## Mrpl49 (Large ribosomal subunit protein mL49), Rattus norvegicus

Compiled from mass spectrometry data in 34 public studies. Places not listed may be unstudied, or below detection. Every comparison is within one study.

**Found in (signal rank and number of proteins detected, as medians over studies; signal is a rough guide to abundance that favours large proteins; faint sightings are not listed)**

- heart left ventricle | #1300 of 3400 (3 studies, 1200 to 1600)
- kidney tubules | #1800 of 5900 (1 study)
- left ventricle | #1800 of 5400 (1 study)
- heart | #1600 of 4400 (7 studies, 1300 to 2600)
- kidney | #2300 of 7300 (3 studies, 1900 to 2700)
- primitive heart tube | #2400 of 7100 (1 study)
- right ventricle | #2100 of 5300 (1 study)
- atrial cardiomyocytes | #1900 of 4400 (1 study)
- heart primordium | #2500 of 7200 (1 study)
- glomerulus | #2400 of 6200 (1 study)
- cardiomyocytes | #2100 of 4700 (2 studies, 1500 to 2800)
- R28 cells | #2100 of 4200 (1 study)
- left atrium | #2400 of 5600 (1 study)
- INS-1E cells | #3400 of 10000 (1 study)
- right atrium | #2600 of 5700 (1 study)
- liver | #2200 of 4100 (3 studies, 2100 to 2600)
- INS-1 cells | #2600 of 4600 (1 study)
- cerebral cortex | #2600 of 3900 (1 study)
- prostate | #2500 of 3900 (1 study)
- cultured neuronal cells | #3300 of 6300 (1 study)
- neurointermediate lobe of pituitary | #3800 of 7000 (1 study)
- spinal cord | #4100 of 6700 (2 studies, 4000 to 4200)
- bone marrow mesenchymal stromal cells | #4500 of 7300 (1 study)
- hippocampus | #4900 of 8000 (3 studies, 3000 to 5300)

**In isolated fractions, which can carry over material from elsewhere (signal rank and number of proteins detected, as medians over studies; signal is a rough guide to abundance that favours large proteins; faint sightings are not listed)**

- INS-1E cells, membranes | #1600 of 9300 (1 study)

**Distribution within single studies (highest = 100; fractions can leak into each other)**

- fractions of INS-1E cells: membranes 100, whole 36, nucleus 17

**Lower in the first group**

- neonatal rat ventricular myocytes in culture | Tbx18 transduction vs GFP transduction | 1.5× (n=5)

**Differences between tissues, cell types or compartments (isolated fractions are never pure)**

- Rattus norvegicus INS-1E cells | membrane fraction vs total lysate | 2.3× higher (n=3)
- Rattus norvegicus INS-1E cells | nucleus vs total lysate | 2.1× lower (n=3)
- heart tissue of rats | left atrium vs left ventricle | 2.1× lower (n=3)
- Rattus norvegicus | lung vs kidney | 2.7× lower (n=4)
- heart tissue of rats | right atrium vs right ventricle | 1.6× lower (n=3)
- Rattus norvegicus | testis vs kidney | 1.9× lower (n=4)